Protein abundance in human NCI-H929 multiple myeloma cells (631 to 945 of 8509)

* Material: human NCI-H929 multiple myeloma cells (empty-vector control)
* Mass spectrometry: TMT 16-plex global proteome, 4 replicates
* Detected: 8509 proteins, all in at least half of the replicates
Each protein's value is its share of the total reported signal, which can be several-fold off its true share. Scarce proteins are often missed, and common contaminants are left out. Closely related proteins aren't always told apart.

gene_name,name,abundance (%)
OAT,"Ornithine aminotransferase, mitochondrial",0.034
RBM28,RNA-binding protein 28,0.034
NCLN,BOS complex subunit NCLN,0.034
UNC45A,Protein unc-45 homolog A,0.034
ERP29,Endoplasmic reticulum resident protein 29,0.034
NDUFA8,NADH dehydrogenase [ubiquinone] 1 alpha subcomplex subunit 8,0.034
CLIC1,Chloride intracellular channel protein 1,0.034
NDUFS2,"NADH dehydrogenase [ubiquinone] iron-sulfur protein 2, mitochondrial",0.034
PDHB,"Pyruvate dehydrogenase E1 component subunit beta, mitochondrial",0.034
CHD7,Chromodomain-helicase-DNA-binding protein 7,0.034
SSRP1,FACT complex subunit SSRP1,0.034
MON2,Protein MON2 homolog,0.034
RPL23A,Large ribosomal subunit protein uL23,0.034
TNS3,Tensin-3,0.034
PWP2,Periodic tryptophan protein 2 homolog,0.034
MCM3,DNA replication licensing factor MCM3,0.034
NOL8,Nucleolar protein 8,0.034
AP3B1,AP-3 complex subunit beta-1,0.034
FLII,Protein flightless-1 homolog,0.034
DDX23,Probable ATP-dependent RNA helicase DDX23,0.034
AGK,"Acylglycerol kinase, mitochondrial",0.034
MAP7D3,MAP7 domain-containing protein 3,0.034
PSMD4,26S proteasome non-ATPase regulatory subunit 4,0.033
SRP68,Signal recognition particle subunit SRP68,0.033
SMC4,Structural maintenance of chromosomes protein 4,0.033
APEX1,DNA repair nuclease/redox regulator APEX1,0.033
FNDC3B,Fibronectin type III domain-containing protein 3B,0.033
XPOT,Exportin-T,0.033
NADK2,"NAD kinase 2, mitochondrial",0.033
C1QBP,"Complement component 1 Q subcomponent-binding protein, mitochondrial",0.033
ADPGK,ADP-dependent glucokinase,0.033
GRSF1,G-rich sequence factor 1,0.033
TSR1,Pre-rRNA-processing protein TSR1 homolog,0.033
ALYREF,THO complex subunit 4,0.033
EIF4A1,Eukaryotic initiation factor 4A-I,0.033
TKT,Transketolase,0.033
SKIC2,Superkiller complex protein 2,0.033
TRIP12,E3 ubiquitin-protein ligase TRIP12,0.033
VBP1,Prefoldin subunit 3,0.033
MRPL44,Large ribosomal subunit protein mL44,0.033
DARS1,"Aspartate--tRNA ligase, cytoplasmic",0.033
SEL1L,Protein sel-1 homolog 1,0.033
PIK3C2A,Phosphatidylinositol 4-phosphate 3-kinase C2 domain-containing subunit alpha,0.033
LYPLA1,Acyl-protein thioesterase 1,0.033
FHOD1,FH1/FH2 domain-containing protein 1,0.033
EIF3B,Eukaryotic translation initiation factor 3 subunit B,0.033
RPLP2,Large ribosomal subunit protein P2,0.033
EPS15,Epidermal growth factor receptor substrate 15,0.033
P4HA1,Prolyl 4-hydroxylase subunit alpha-1,0.033
SUPT6H,Transcription elongation factor SPT6,0.033
EDC4,Enhancer of mRNA-decapping protein 4,0.033
DDX24,ATP-dependent RNA helicase DDX24,0.032
HNRNPR,Heterogeneous nuclear ribonucleoprotein R,0.032
NHERF1,Na(+)/H(+) exchange regulatory cofactor NHE-RF1,0.032
LEMD3,Inner nuclear membrane protein Man1,0.032
PDHA1,"Pyruvate dehydrogenase E1 component subunit alpha, somatic form, mitochondrial",0.032
RASA2,Ras GTPase-activating protein 2,0.032
HSPB1,Heat shock protein beta-1,0.032
NOC3L,Nucleolar complex protein 3 homolog,0.032
NAA25,"N-alpha-acetyltransferase 25, NatB auxiliary subunit",0.032
AP1B1,AP-1 complex subunit beta-1,0.032
ARHGEF12,Rho guanine nucleotide exchange factor 12,0.032
RCN1,Reticulocalbin-1,0.032
KDM3B,Lysine-specific demethylase 3B,0.032
MARCKS,Myristoylated alanine-rich C-kinase substrate,0.032
NBN,Nibrin,0.032
LIG3,DNA ligase 3,0.032
LYAR,Cell growth-regulating nucleolar protein,0.032
SARS1,"Serine--tRNA ligase, cytoplasmic",0.032
AAK1,AP2-associated protein kinase 1,0.032
HDGFL2,Hepatoma-derived growth factor-related protein 2,0.032
IPO7,Importin-7,0.032
CLASP1,CLIP-associating protein 1,0.032
H1-5,Histone H1.5,0.032
DYNC1LI1,Cytoplasmic dynein 1 light intermediate chain 1,0.032
DMXL1,DmX-like protein 1,0.032
ATXN2L,Ataxin-2-like protein,0.032
RACK1,Small ribosomal subunit protein RACK1,0.032
PRPF6,Pre-mRNA-processing factor 6,0.032
GSTK1,Glutathione S-transferase kappa 1,0.032
PSMD3,26S proteasome non-ATPase regulatory subunit 3,0.032
PNP,Purine nucleoside phosphorylase,0.032
CLIP1,CAP-Gly domain-containing linker protein 1,0.032
OLA1,Obg-like ATPase 1,0.032
MYO5A,Unconventional myosin-Va,0.032
PRPF3,U4/U6 small nuclear ribonucleoprotein Prp3,0.032
OAS2,2'-5'-oligoadenylate synthase 2,0.032
ABCE1,ATP-binding cassette sub-family E member 1,0.031
ZCCHC8,Zinc finger CCHC domain-containing protein 8,0.031
PFDN2,Prefoldin subunit 2,0.031
CYB5R1,NADH-cytochrome b5 reductase 1,0.031
UFL1,E3 UFM1-protein ligase 1,0.031
CLUH,Clustered mitochondria protein homolog,0.031
PPP1R12A,Protein phosphatase 1 regulatory subunit 12A,0.031
G6PD,Glucose-6-phosphate 1-dehydrogenase,0.031
PNN,Pinin,0.031
RAD21,Double-strand-break repair protein rad21 homolog,0.031
FLOT2,Flotillin-2,0.031
PGM2,Phosphopentomutase,0.031
NAXE,NAD(P)H-hydrate epimerase,0.031
UQCRC1,"Cytochrome b-c1 complex subunit 1, mitochondrial",0.031
PI4KA,Phosphatidylinositol 4-kinase alpha,0.031
BCAT2,"Branched-chain-amino-acid aminotransferase, mitochondrial",0.031
FEN1,Flap endonuclease 1,0.031
MTMR12,Myotubularin-related protein 12,0.031
DDX27,Probable ATP-dependent RNA helicase DDX27,0.031
UTP20,Small subunit processome component 20 homolog,0.031
SPCS2,Signal peptidase complex subunit 2,0.031
SART3,"Spliceosome associated factor 3, U4/U6 recycling protein",0.031
MYLK,"Myosin light chain kinase, smooth muscle",0.031
SRSF1,Serine/arginine-rich splicing factor 1,0.031
CD44,CD44 antigen,0.031
H1-0,Histone H1.0,0.031
NPEPPS,Puromycin-sensitive aminopeptidase,0.031
BTF3,Transcription factor BTF3,0.031
ATP5F1C,"ATP synthase F(1) complex subunit gamma, mitochondrial",0.031
ERLIN2,Erlin-2,0.03
ERAP1,Endoplasmic reticulum aminopeptidase 1,0.03
ACO1,Cytoplasmic aconitate hydratase,0.03
EIF3D,Eukaryotic translation initiation factor 3 subunit D,0.03
RABEP1,Rab GTPase-binding effector protein 1,0.03
PRDX4,Peroxiredoxin-4,0.03
FUBP3,Far upstream element-binding protein 3,0.03
RAB14,Ras-related protein Rab-14,0.03
RARS1,"Arginine--tRNA ligase, cytoplasmic",0.03
PSMC4,26S proteasome regulatory subunit 6B,0.03
PPM1G,Protein phosphatase 1G,0.03
GON4L,GON-4-like protein,0.03
EIF4B,Eukaryotic translation initiation factor 4B,0.03
CAMK2D,Calcium/calmodulin-dependent protein kinase type II subunit delta,0.03
SBF1,Myotubularin-related protein 5,0.03
EMC1,ER membrane protein complex subunit 1,0.03
DHX29,ATP-dependent RNA helicase DHX29,0.03
CHMP4B,Charged multivesicular body protein 4b,0.03
GRWD1,Glutamate-rich WD repeat-containing protein 1,0.03
TPD52,Tumor protein D52,0.03
PXDN,Peroxidasin homolog,0.03
DICER1,Endoribonuclease Dicer,0.03
MOGS,Mannosyl-oligosaccharide glucosidase,0.03
SF1,Splicing factor 1,0.03
AFG3L2,Mitochondrial inner membrane m-AAA protease component AFG3L2,0.03
CUL4B,Cullin-4B,0.03
GSPT1,Eukaryotic peptide chain release factor GTP-binding subunit ERF3A,0.03
STIM1,Stromal interaction molecule 1,0.03
PAPSS1,Bifunctional 3'-phosphoadenosine 5'-phosphosulfate synthase 1,0.03
ITGA4,Integrin alpha-4,0.03
PPP6R3,Serine/threonine-protein phosphatase 6 regulatory subunit 3,0.03
AKAP13,A-kinase anchor protein 13,0.03
LIMD1,LIM domain-containing protein 1,0.03
GLG1,Golgi apparatus protein 1,0.03
SART1,U4/U6.U5 tri-snRNP-associated protein 1,0.03
H1-2,Histone H1.2,0.03
SDHA,"Succinate dehydrogenase [ubiquinone] flavoprotein subunit, mitochondrial",0.03
AP2A1,AP-2 complex subunit alpha-1,0.03
URB1,Nucleolar pre-ribosomal-associated protein 1,0.03
PIN1,Peptidyl-prolyl cis-trans isomerase NIMA-interacting 1,0.03
MAP2K2,Dual specificity mitogen-activated protein kinase kinase 2,0.03
ADA,Adenosine deaminase,0.03
RBM14,RNA-binding protein 14,0.03
POLR2B,DNA-directed RNA polymerase II subunit RPB2,0.03
KMT2A,Histone-lysine N-methyltransferase 2A,0.03
XPNPEP1,Xaa-Pro aminopeptidase 1,0.03
DDX10,Probable ATP-dependent RNA helicase DDX10,0.03
DPYSL2,Dihydropyrimidinase-related protein 2,0.03
IDH1,Isocitrate dehydrogenase [NADP] cytoplasmic,0.03
SNU13,NHP2-like protein 1,0.03
THRAP3,Thyroid hormone receptor-associated protein 3,0.03
BTAF1,TATA-binding protein-associated factor 172,0.03
ZFR,Zinc finger RNA-binding protein,0.03
IDH3B,"Isocitrate dehydrogenase [NAD] subunit beta, mitochondrial",0.03
UCHL5,Ubiquitin carboxyl-terminal hydrolase isozyme L5,0.029
HCCS,Holocytochrome c-type synthase,0.029
GTF2F1,General transcription factor IIF subunit 1,0.029
BRIX1,Ribosome biogenesis protein BRX1 homolog,0.029
SCYL1,N-terminal kinase-like protein,0.029
RPS10,,0.029
ASAH1,Acid ceramidase,0.029
RTRAF,"RNA transcription, translation and transport factor protein",0.029
TARS2,"Threonine--tRNA ligase, mitochondrial",0.029
DDX3X,ATP-dependent RNA helicase DDX3X,0.029
HTT,Huntingtin,0.029
XRN2,5'-3' exoribonuclease 2,0.029
HOOK3,Protein Hook homolog 3,0.029
PPP1CA,Serine/threonine-protein phosphatase PP1-alpha catalytic subunit,0.029
SIN3A,Paired amphipathic helix protein Sin3a,0.029
PARN,Poly(A)-specific ribonuclease PARN,0.029
SUN2,SUN domain-containing protein 2,0.029
ACAA1,"3-ketoacyl-CoA thiolase, peroxisomal",0.029
PCNA,Proliferating cell nuclear antigen,0.029
CBX4,E3 SUMO-protein ligase CBX4,0.029
MMUT,"Methylmalonyl-CoA mutase, mitochondrial",0.029
SAR1B,Small COPII coat GTPase SAR1B,0.029
ADSL,Adenylosuccinate lyase,0.029
GNS,N-acetylglucosamine-6-sulfatase,0.029
SSR1,Translocon-associated protein subunit alpha,0.029
AKAP1,"A-kinase anchor protein 1, mitochondrial",0.029
OSBP,Oxysterol-binding protein 1,0.029
NCAPD2,Condensin complex subunit 1,0.029
SEMA4A,Semaphorin-4A,0.029
SEC24A,Protein transport protein Sec24A,0.029
POP1,Ribonucleases P/MRP protein subunit POP1,0.029
JAK1,Tyrosine-protein kinase JAK1,0.029
MCM4,DNA replication licensing factor MCM4,0.029
ATP5PO,"ATP synthase peripheral stalk subunit OSCP, mitochondrial",0.029
STK17B,Serine/threonine-protein kinase 17B,0.029
FNDC3A,Fibronectin type-III domain-containing protein 3A,0.029
ZNF598,E3 ubiquitin-protein ligase ZNF598,0.029
NRDC,Nardilysin,0.029
FLAD1,FAD synthase,0.029
LSP1,Lymphocyte-specific protein 1,0.029
GTF3C1,General transcription factor 3C polypeptide 1,0.029
TRAM1,Translocating chain-associated membrane protein 1,0.029
LRRFIP1,Leucine-rich repeat flightless-interacting protein 1,0.029
GPHN,Gephyrin,0.029
TOR1AIP1,Torsin-1A-interacting protein 1,0.029
EEF1A2,Elongation factor 1-alpha 2,0.028
PPIG,Peptidyl-prolyl cis-trans isomerase G,0.028
PDHX,"Pyruvate dehydrogenase protein X component, mitochondrial",0.028
FARSA,Phenylalanine--tRNA ligase alpha subunit,0.028
SAE1,SUMO-activating enzyme subunit 1,0.028
ANP32A,Acidic leucine-rich nuclear phosphoprotein 32 family member A,0.028
GRIPAP1,GRIP1-associated protein 1,0.028
CUL3,Cullin-3,0.028
ERO1A,ERO1-like protein alpha,0.028
LMAN1,Protein ERGIC-53,0.028
TDRKH,Tudor and KH domain-containing protein,0.028
PRKCD,Protein kinase C delta type,0.028
RTCB,RNA-splicing ligase RtcB homolog,0.028
HARS1,"Histidine--tRNA ligase, cytoplasmic",0.028
SLC39A7,Zinc transporter SLC39A7,0.028
NUP160,Nuclear pore complex protein Nup160,0.028
EIF5,Eukaryotic translation initiation factor 5,0.028
SAMHD1,Deoxynucleoside triphosphate triphosphohydrolase SAMHD1,0.028
PRPF40A,Pre-mRNA-processing factor 40 homolog A,0.028
ZMYND8,MYND-type zinc finger-containing chromatin reader ZMYND8,0.028
PAICS,Bifunctional phosphoribosylaminoimidazole carboxylase/phosphoribosylaminoimidazole succinocarboxamide synthetase,0.028
EPS15L1,Epidermal growth factor receptor substrate 15-like 1,0.028
LRBA,Lipopolysaccharide-responsive and beige-like anchor protein,0.028
HMGB2,High mobility group protein B2,0.028
EEF1G,Elongation factor 1-gamma,0.028
TRIM25,E3 ubiquitin/ISG15 ligase TRIM25,0.028
PPP2R1B,Serine/threonine-protein phosphatase 2A 65 kDa regulatory subunit A beta isoform,0.028
DKC1,H/ACA ribonucleoprotein complex subunit DKC1,0.028
ARL8A,ADP-ribosylation factor-like protein 8A,0.028
OGFR,Opioid growth factor receptor,0.028
PPP2R2A,Serine/threonine-protein phosphatase 2A 55 kDa regulatory subunit B alpha isoform,0.028
FDXR,"NADPH:adrenodoxin oxidoreductase, mitochondrial",0.028
WIPF1,WAS/WASL-interacting protein family member 1,0.028
MTX1,Metaxin-1,0.028
ATP6V1E1,V-type proton ATPase subunit E 1,0.028
PRPSAP2,Phosphoribosyl pyrophosphate synthase-associated protein 2,0.028
ZC3HAV1,Zinc finger CCCH-type antiviral protein 1,0.028
ARAP1,"Arf-GAP with Rho-GAP domain, ANK repeat and PH domain-containing protein 1",0.028
HP1BP3,Heterochromatin protein 1-binding protein 3,0.027
NUP93,Nuclear pore complex protein Nup93,0.027
SYNE3,Nesprin-3,0.027
ILF2,Interleukin enhancer-binding factor 2,0.027
EPB41,Protein 4.1,0.027
RANBP3,Ran-binding protein 3,0.027
MPHOSPH10,U3 small nucleolar ribonucleoprotein protein MPP10,0.027
UTRN,Utrophin,0.027
CYFIP2,Cytoplasmic FMR1-interacting protein 2,0.027
HEXB,Beta-hexosaminidase subunit beta,0.027
EDC3,Enhancer of mRNA-decapping protein 3,0.027
INCENP,Inner centromere protein,0.027
STRAP,Serine-threonine kinase receptor-associated protein,0.027
ZNRD2,Protein ZNRD2,0.027
CCDC88A,Girdin,0.027
EXOSC10,Exosome complex component 10,0.027
RBM27,RNA-binding protein 27,0.027
USP24,Ubiquitin carboxyl-terminal hydrolase 24,0.027
MECP2,Methyl-CpG-binding protein 2,0.027
PRPF19,Pre-mRNA-processing factor 19,0.027
MAPRE1,Microtubule-associated protein RP/EB family member 1,0.027
TIMM13,Mitochondrial import inner membrane translocase subunit Tim13,0.027
SAMD9L,Sterile alpha motif domain-containing protein 9-like,0.027
SEC11C,Signal peptidase complex catalytic subunit SEC11C,0.027
SKP1,S-phase kinase-associated protein 1,0.027
GORASP2,Golgi reassembly-stacking protein 2,0.027
NFRKB,Nuclear factor related to kappa-B-binding protein,0.027
SERPINH1,Serpin H1,0.027
USP47,Ubiquitin carboxyl-terminal hydrolase 47,0.027
SEPTIN7,Septin-7,0.027
CAPZB,F-actin-capping protein subunit beta,0.027
GEMIN5,Gem-associated protein 5,0.027
SYNE1,Nesprin-1,0.027
CPT2,"Carnitine O-palmitoyltransferase 2, mitochondrial",0.027
ANKHD1,Ankyrin repeat and KH domain-containing protein 1,0.027
LRRC47,Leucine-rich repeat-containing protein 47,0.027
SMARCA4,SWI/SNF-related matrix-associated actin-dependent regulator of chromatin subfamily A member 4,0.027
XPO7,Exportin-7,0.027
TMT1A,Thiol S-methyltransferase TMT1A,0.027
CEP131,Centrosomal protein of 131 kDa,0.027
CSNK2B,Casein kinase II subunit beta,0.027
SOD1,Superoxide dismutase [Cu-Zn],0.027
SNRNP70,U1 small nuclear ribonucleoprotein 70 kDa,0.027
USP34,Ubiquitin carboxyl-terminal hydrolase 34,0.027
EIF3F,Eukaryotic translation initiation factor 3 subunit F,0.027
GOT2,"Aspartate aminotransferase, mitochondrial",0.027
KDM3A,Lysine-specific demethylase 3A,0.027
ABCF2,ATP-binding cassette sub-family F member 2,0.027
FASTKD1,"FAST kinase domain-containing protein 1, mitochondrial",0.026
CLGN,Calmegin,0.026
ANXA2/ANXA2P2,Annexin A2,0.026
SUGP2,SURP and G-patch domain-containing protein 2,0.026
STRBP,Spermatid perinuclear RNA-binding protein,0.026
NACA,Nascent polypeptide-associated complex subunit alpha,0.026
SDHB,"Succinate dehydrogenase [ubiquinone] iron-sulfur subunit, mitochondrial",0.026
UBE2O,(E3-independent) E2 ubiquitin-conjugating enzyme,0.026
ACAP2,"Arf-GAP with coiled-coil, ANK repeat and PH domain-containing protein 2",0.026
ALDOC,Fructose-bisphosphate aldolase C,0.026
EIF2AK3,Eukaryotic translation initiation factor 2-alpha kinase 3,0.026
DNAJC11,DnaJ homolog subfamily C member 11,0.026
FXR1,RNA-binding protein FXR1,0.026
RPS8,Small ribosomal subunit protein eS8,0.026